Uncharacterized protein (LOC101094346), Felis catus

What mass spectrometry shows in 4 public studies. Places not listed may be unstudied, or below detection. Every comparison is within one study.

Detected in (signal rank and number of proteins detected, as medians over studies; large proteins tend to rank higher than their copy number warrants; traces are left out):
blood serum | #19 of 1600 (1 study)
urine | #49 of 200 (1 study)
oocytes | #950 of 3200 (1 study)

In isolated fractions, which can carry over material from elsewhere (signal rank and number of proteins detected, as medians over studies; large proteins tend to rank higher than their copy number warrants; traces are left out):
blood plasma, extracellular vesicles | #20 of 120 (1 study)